Cricetulus griseus I79_006834, Collagen alpha-1(VI) chain

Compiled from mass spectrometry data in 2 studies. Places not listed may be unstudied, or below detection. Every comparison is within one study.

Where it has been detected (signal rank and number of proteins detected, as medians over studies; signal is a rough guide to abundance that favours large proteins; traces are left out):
* CHO-K1GS cells: rank 350 of 4700 (1 study)

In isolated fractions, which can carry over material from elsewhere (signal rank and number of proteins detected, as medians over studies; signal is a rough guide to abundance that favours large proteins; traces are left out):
* CHO cells, subcellular fractions pooled: rank 860 of 4600 (1 study)

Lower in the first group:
* stationary phase (168 h) vs exponential growth phase (96 h), in non-antibody-producing CHO-K1GS cells grown in shake-flask culture: 10× (n=4)